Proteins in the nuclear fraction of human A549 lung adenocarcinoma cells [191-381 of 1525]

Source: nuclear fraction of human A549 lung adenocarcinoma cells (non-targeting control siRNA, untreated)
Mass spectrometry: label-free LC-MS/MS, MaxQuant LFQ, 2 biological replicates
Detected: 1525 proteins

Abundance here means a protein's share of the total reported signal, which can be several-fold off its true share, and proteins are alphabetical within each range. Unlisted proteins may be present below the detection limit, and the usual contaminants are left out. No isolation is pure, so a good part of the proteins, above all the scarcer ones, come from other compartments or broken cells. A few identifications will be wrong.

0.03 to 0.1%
Apoptotic chromatin condensation inducer in the nucleus (ACIN1) | usual location: nucleus and nucleoplasm
Actin-like protein 6A (ACTL6A/ACTL6B) | usual location: nucleus
Alpha-actinin-1 (ACTN1) | usual location: cytoplasm and cytoskeleton
Double-stranded RNA-specific adenosine deaminase (ADAR) | usual location: cytoplasm and nucleus
Neuroblast differentiation-associated protein AHNAK (AHNAK) | usual location: nucleus
Aspartyl/asparaginyl beta-hydroxylase (ASPH) | usual location: endoplasmic reticulum and sarcoplasmic reticulum membrane
Bcl-2-associated transcription factor 1 (BCLAF1) | usual location: cytoplasm and nucleus
Caldesmon (CALD1) | usual location: cytoplasm and cytoskeleton
Caprin-1 (CAPRIN1) | usual location: cytoplasm and cytoplasmic ribonucleoprotein granule
F-actin-capping protein subunit alpha-1 (CAPZA1) | usual location: cytoplasm and cytoskeleton
Caveolin-1 (CAV1/CAV3) | usual location: Golgi and cell membrane
CD59 glycoprotein (CD59) | usual location: cell membrane and secreted
Cofilin-1 (CFL1) | usual location: nucleus and cytoplasm
MICOS complex subunit MIC19 (CHCHD3) | usual location: mitochondrion and cytoplasm
Calcium homeostasis endoplasmic reticulum protein (CHERP) | usual location: cytoplasm and perinuclear region
Cold-inducible RNA-binding protein (CIRBP) | usual location: nucleus and nucleoplasm
Cytoskeleton-associated protein 4 (CKAP4/ZFYVE19) | usual location: endoplasmic reticulum and cell membrane
Clathrin light chain A (CLTA) | usual location: cytoplasmic vesicle membrane and membrane
Coronin-1B (CORO1B) | usual location: cytoplasm and cytoskeleton
Cytochrome c oxidase subunit 4 isoform 1, mitochondrial (COX4I1) | usual location: mitochondrion
Cytochrome c oxidase subunit 6A1, mitochondrial (COX6A1) | usual location: mitochondrion
Cytochrome c oxidase subunit 6C (COX6C) | usual location: mitochondrion
Cytochrome c1, heme protein, mitochondrial (CYC1) | usual location: mitochondrion
Drebrin (DBN1) | usual location: cytoplasm and cell projection
Dolichyl-diphosphooligosaccharide--protein glycosyltransferase 48 kDa subunit (DDOST) | usual location: endoplasmic reticulum
Probable ATP-dependent RNA helicase DDX17 (DDX17) | usual location: nucleus and nucleolus
Nucleolar RNA helicase 2 (DDX21) | usual location: nucleus and nucleolus
ATP-dependent RNA helicase DDX39A (DDX39A) | usual location: nucleus and cytoplasm
ATP-dependent RNA helicase DDX3X (DDX3X/DDX4) | usual location: cell membrane and nucleus
Probable ATP-dependent RNA helicase DDX46 (DDX46) | usual location: nucleus and cajal body
Protein DEK (DEK) | usual location: nucleus
ATP-dependent RNA helicase DHX15 (DHX15) | usual location: nucleus and nucleolus
DnaJ homolog subfamily C member 11 (DNAJC11) | usual location: mitochondrion
Dynein light chain 1, cytoplasmic (DYNLL1) | usual location: cytoplasm and cytoskeleton
Elongation factor 1-beta (EEF1B2)
Elongation factor 1-gamma (EEF1G)
116 kDa U5 small nuclear ribonucleoprotein component (EFTUD2) | usual location: nucleus
Eukaryotic translation initiation factor 3 subunit F (EIF3F) | usual location: cytoplasm
Eukaryotic translation initiation factor 3 subunit I (EIF3I) | usual location: cytoplasm
Eukaryotic translation initiation factor 4B (EIF4B)
Eukaryotic translation initiation factor 6 (EIF6) | usual location: cytoplasm and nucleus
RNA-binding protein EWS (EWSR1) | usual location: nucleus and cytoplasm
rRNA 2'-O-methyltransferase fibrillarin (FBL) | usual location: nucleus and nucleolus
Peptidyl-prolyl cis-trans isomerase FKBP3 (FKBP3) | usual location: nucleus
Flotillin-2 (FLOT2) | usual location: cell membrane and membrane
Far upstream element-binding protein 3 (FUBP3) | usual location: nucleus
Ras GTPase-activating protein-binding protein 1 (G3BP1) | usual location: cytoplasm and cytosol
H/ACA ribonucleoprotein complex subunit 1 (GAR1) | usual location: nucleus and nucleolus
Guanine nucleotide-binding protein G(i) subunit alpha-2 (GNAI2) | usual location: cytoplasm and cytoskeleton
Guanine nucleotide-binding protein G(I)/G(S)/G(T) subunit beta-1 (GNB1/GNB3)
Guanine nucleotide-binding protein G(I)/G(S)/G(O) subunit gamma-12 (GNG12) | usual location: cell membrane
Retinoic acid-induced protein 3 (GPRC5A) | usual location: cell membrane and cytoplasmic vesicle membrane
Histone H1.10 (H1-10) | usual location: nucleus and chromosome
Histone H1.2 (H1-2) | usual location: nucleus and chromosome
Histone H1.3 (H1-3) | usual location: nucleus and chromosome
Histone H2AX (H2AX/H2AC1) | usual location: nucleus and chromosome
Histone deacetylase 1 (HDAC1/HDAC3) | usual location: nucleus
Vigilin (HDLBP) | usual location: cytoplasm and nucleus
Non-histone chromosomal protein HMG-17 (HMGN2) | usual location: nucleus and cytoplasm
Heterogeneous nuclear ribonucleoprotein H2 (HNRNPH2) | usual location: nucleus and nucleoplasm
Heterogeneous nuclear ribonucleoprotein U-like protein 1 (HNRNPUL1) | usual location: nucleus
Heterogeneous nuclear ribonucleoprotein U-like protein 2 (HNRNPUL2) | usual location: nucleus
Heterochromatin protein 1-binding protein 3 (HP1BP3) | usual location: nucleus and chromosome
Heat shock protein HSP 90-beta (HSP90AB1/HSP90AB3P) | usual location: cytoplasm and melanosome
Heat shock 70 kDa protein 1A (HSPA1A/HSPA1B) | usual location: cytoplasm and nucleus
Endoplasmic reticulum chaperone BiP (HSPA5) | usual location: endoplasmic reticulum and melanosome
Insulin-like growth factor 2 mRNA-binding protein 1 (IGF2BP1/STXBP2/CDSN) | usual location: nucleus and cytoplasm
Interleukin enhancer-binding factor 3 (ILF3) | usual location: nucleus and nucleolus
MICOS complex subunit MIC60 (IMMT) | usual location: mitochondrion
Junction plakoglobin (JUP) | usual location: cell junction and adherens junction
KH domain-containing, RNA-binding, signal transduction-associated protein 1 (KHDRBS1/KHDRBS2) | usual location: nucleus and cytoplasm
Importin subunit beta-1 (KPNB1) | usual location: cytoplasm and nucleus
Kinectin (KTN1/MARF1) | usual location: endoplasmic reticulum
Lamin-B2 (LMNB2) | usual location: nucleus
Leucine-rich repeat-containing protein 59 (LRRC59) | usual location: microsome membrane and endoplasmic reticulum
U6 snRNA-associated Sm-like protein LSm8 (LSM8) | usual location: nucleus
Protein mago nashi homolog 2 (MAGOHB) | usual location: nucleus
Mitotic interactor and substrate of PLK1 (MISP) | usual location: cell junction and focal adhesion
Moesin (MSN) | usual location: cell membrane and cytoplasm
Unconventional myosin-Ib (MYO1B)
Unconventional myosin-Ic (MYO1C) | usual location: cytoplasm and nucleus
Nascent polypeptide-associated complex subunit alpha (NACA/NACA4P) | usual location: cytoplasm and nucleus
NADH dehydrogenase [ubiquinone] 1 alpha subcomplex subunit 13 (NDUFA13) | usual location: mitochondrion and nucleus
Cytochrome c oxidase subunit NDUFA4 (NDUFA4) | usual location: mitochondrion
NADH dehydrogenase [ubiquinone] 1 alpha subcomplex subunit 5 (NDUFA5) | usual location: mitochondrion
NADH dehydrogenase [ubiquinone] 1 alpha subcomplex subunit 8 (NDUFA8) | usual location: mitochondrion
NADH dehydrogenase [ubiquinone] 1 beta subcomplex subunit 10 (NDUFB10) | usual location: mitochondrion
NADH-ubiquinone oxidoreductase 75 kDa subunit, mitochondrial (NDUFS1) | usual location: mitochondrion
NADH dehydrogenase [ubiquinone] iron-sulfur protein 3, mitochondrial (NDUFS3) | usual location: mitochondrion
NADH dehydrogenase [ubiquinone] iron-sulfur protein 6, mitochondrial (NDUFS6) | usual location: mitochondrion
NADH dehydrogenase [ubiquinone] iron-sulfur protein 8, mitochondrial (NDUFS8) | usual location: mitochondrion
NADH dehydrogenase [ubiquinone] flavoprotein 2, mitochondrial (NDUFV2) | usual location: mitochondrion
Nucleoside diphosphate kinase B (NME2/NME2P1) | usual location: cytoplasm and cell projection
Nucleolar and coiled-body phosphoprotein 1 (NOLC1) | usual location: nucleus and nucleolus
Nucleoplasmin-3 (NPM3) | usual location: nucleus and nucleolus
Nuclear mitotic apparatus protein 1 (NUMA1) | usual location: nucleus and nucleoplasm
Proliferation-associated protein 2G4 (PA2G4) | usual location: cytoplasm and nucleus
Polyadenylate-binding protein 2 (PABPN1/BCL2L2/PABPN1L) | usual location: nucleus and cytoplasm
Poly [ADP-ribose] polymerase 1 (PARP1) | usual location: chromosome and nucleus
Poly(rC)-binding protein 1 (PCBP1/PCBP4) | usual location: nucleus and cytoplasm
Poly(rC)-binding protein 2 (PCBP2) | usual location: nucleus and cytoplasm
Prohibitin 1 (PHB1) | usual location: mitochondrion and nucleus
Pinin (PNN) | usual location: nucleus and cell junction
Peptidyl-prolyl cis-trans isomerase B (PPIB) | usual location: virion and endoplasmic reticulum
Serine/threonine-protein phosphatase PP1-alpha catalytic subunit (PPP1CA) | usual location: cytoplasm and nucleus
Neurabin-1 (PPP1R9A) | usual location: cytoplasm and cytoskeleton
DNA-dependent protein kinase catalytic subunit (PRKDC) | usual location: nucleus and nucleolus
Pre-mRNA-processing factor 40 homolog A (PRPF40A) | usual location: nucleus
Pre-mRNA-processing-splicing factor 8 (PRPF8) | usual location: nucleus
PC4 and SFRS1-interacting protein (PSIP1) | usual location: nucleus
Paraspeckle component 1 (PSPC1) | usual location: nucleus and nucleolus
Poly(U)-binding-splicing factor PUF60 (PUF60) | usual location: nucleus
Ras-related C3 botulinum toxin substrate 1 (RAC1/RAC3/RAC2) | usual location: cell membrane and melanosome
GTP-binding nuclear protein Ran (RAN) | usual location: nucleus and cytoplasm
Histone-binding protein RBBP4 (RBBP4) | usual location: nucleus and chromosome
Histone-binding protein RBBP7 (RBBP7) | usual location: nucleus
RNA-binding protein 14 (RBM14) | usual location: nucleus and nucleolus
RNA-binding protein 39 (RBM39/RBM23) | usual location: nucleus
Regulator of chromosome condensation (RCC1) | usual location: nucleus and chromosome
RNA-binding protein with serine-rich domain 1 (RNPS1) | usual location: nucleus and cytoplasm
Large ribosomal subunit protein eL13 (RPL13) | usual location: cytoplasm
Large ribosomal subunit protein eL29 (RPL29) | usual location: cytoplasm
Large ribosomal subunit protein uL29 (RPL35) | usual location: cytoplasm
Large ribosomal subunit protein eL33 (RPL35A) | usual location: cytoplasm
Large ribosomal subunit protein eL43 (RPL37A/RPL37AP8) | usual location: cytoplasm
Putative ribosomal protein eL39-like 5 (RPL39P5/RPL39)
Dolichyl-diphosphooligosaccharide--protein glycosyltransferase subunit 1 (RPN1) | usual location: endoplasmic reticulum and melanosome
Dolichyl-diphosphooligosaccharide--protein glycosyltransferase subunit 2 (RPN2) | usual location: endoplasmic reticulum
Small ribosomal subunit protein uS11 (RPS14) | usual location: cytoplasm and nucleus
Small ribosomal subunit protein uS19 (RPS15) | usual location: cytoplasm
Small ribosomal subunit protein uS14 (RPS29) | usual location: cytoplasm and cytosol
Small ribosomal subunit protein uS7 (RPS5) | usual location: cytoplasm and nucleus
Ribosome-binding protein 1 (RRBP1/NIN) | usual location: endoplasmic reticulum
Ribosomal L1 domain-containing protein 1 (RSL1D1) | usual location: nucleus and nucleolus
RNA-splicing ligase RtcB homolog (RTCB) | usual location: nucleus and cytoplasm
RuvB-like 1 (RUVBL1) | usual location: nucleus and nucleoplasm
RuvB-like 2 (RUVBL2) | usual location: nucleus and nucleoplasm
Scaffold attachment factor B1 (SAFB) | usual location: nucleus
SAP domain-containing ribonucleoprotein (SARNP) | usual location: nucleus
Septin-2 (SEPTIN2) | usual location: cytoplasm and cytoskeleton
Septin-9 (SEPTIN9) | usual location: cytoplasm and cytoskeleton
SERPINE1 mRNA-binding protein 1 (SERBP1) | usual location: cytoplasm and nucleus
Splicing factor 3A subunit 1 (SF3A1) | usual location: nucleus
Splicing factor 3A subunit 3 (SF3A3) | usual location: nucleus
Splicing factor 3B subunit 1 (SF3B1) | usual location: nucleus
Splicing factor 3B subunit 2 (SF3B2) | usual location: nucleus
Tricarboxylate transport protein, mitochondrial (SLC25A1) | usual location: mitochondrion
Mitochondrial 2-oxoglutarate/malate carrier protein (SLC25A11) | usual location: mitochondrion
Solute carrier family 25 member 3 (SLC25A3) | usual location: mitochondrion
Solute carrier family 2, facilitated glucose transporter member 1 (SLC2A1) | usual location: cell membrane and melanosome
Staphylococcal nuclease domain-containing protein 1 (SND1) | usual location: cytoplasm and nucleus
U5 small nuclear ribonucleoprotein 200 kDa helicase (SNRNP200) | usual location: nucleus
U1 small nuclear ribonucleoprotein 70 kDa (SNRNP70) | usual location: nucleus and nucleoplasm
U2 small nuclear ribonucleoprotein A' (SNRPA1) | usual location: nucleus
U2 small nuclear ribonucleoprotein B'' (SNRPB2) | usual location: nucleus
NHP2-like protein 1 (SNU13) | usual location: nucleus and nucleolus
Signal recognition particle 14 kDa protein (SRP14) | usual location: cytoplasm
Signal recognition particle 9 kDa protein (SRP9) | usual location: cytoplasm
Serine/arginine repetitive matrix protein 2 (SRRM2) | usual location: nucleus
Serine/arginine-rich splicing factor 10 (SRSF10/SRSF12) | usual location: nucleus and cytoplasm
Serine/arginine-rich splicing factor 11 (SRSF11) | usual location: nucleus
Serine/arginine-rich splicing factor 5 (SRSF5) | usual location: nucleus
Single-stranded DNA-binding protein, mitochondrial (SSBP1) | usual location: mitochondrion
Translocon-associated protein subunit delta (SSR4) | usual location: endoplasmic reticulum
FACT complex subunit SSRP1 (SSRP1) | usual location: nucleus and nucleolus
Stomatin (STOM) | usual location: cell membrane and cytoplasm
Stomatin-like protein 2, mitochondrial (STOML2) | usual location: cell membrane and mitochondrion
Small ubiquitin-related modifier 1 (SUMO1/SUMO1P1) | usual location: nucleus and cytoplasm
TAR DNA-binding protein 43 (TARDBP) | usual location: nucleus and cytoplasm
Thyroid hormone receptor-associated protein 3 (THRAP3) | usual location: nucleus and nucleoplasm
Tight junction protein 1 (TJP1) | usual location: cell membrane and cell junction
Tropomodulin-3 (TMOD3/TMOD2) | usual location: cytoplasm and cytoskeleton
Lamina-associated polypeptide 2, isoform alpha (TMPO) | usual location: nucleus and chromosome
Mitochondrial import receptor subunit TOM22 homolog (TOMM22) | usual location: mitochondrion
Mitochondrial import receptor subunit TOM40 homolog (TOMM40) | usual location: mitochondrion
DNA topoisomerase 1 (TOP1/TOP1MT) | usual location: nucleus and nucleolus
Tropomyosin beta chain (TPM2) | usual location: cytoplasm and cytoskeleton
Nucleoprotein TPR (TPR) | usual location: nucleus and nuclear pore complex
Transcription intermediary factor 1-beta (TRIM28) | usual location: nucleus
Tubulin alpha-1B chain (TUBA1B/TUBA4B) | usual location: cytoplasm and cytoskeleton
Tubulin beta chain (TUBB/TUBB8B/TUBB1) | usual location: cytoplasm and cytoskeleton
Splicing factor U2AF 35 kDa subunit (U2AF1/U2AF1L4) | usual location: nucleus
Splicing factor U2AF 65 kDa subunit (U2AF2) | usual location: nucleus
Ubiquitin-associated protein 2-like (UBAP2L) | usual location: nucleus and chromosome
Cytochrome b-c1 complex subunit 7 (UQCRB) | usual location: mitochondrion
Cytochrome b-c1 complex subunit Rieske, mitochondrial (UQCRFS1/UQCRFS1P1) | usual location: mitochondrion
Transitional endoplasmic reticulum ATPase (VCP) | usual location: cytoplasm and cytosol
Non-selective voltage-gated ion channel VDAC3 (VDAC3) | usual location: mitochondrion and membrane
X-ray repair cross-complementing protein 5 (XRCC5) | usual location: nucleus and nucleolus
X-ray repair cross-complementing protein 6 (XRCC6) | usual location: nucleus and chromosome
14-3-3 protein epsilon (YWHAE) | usual location: nucleus and cytoplasm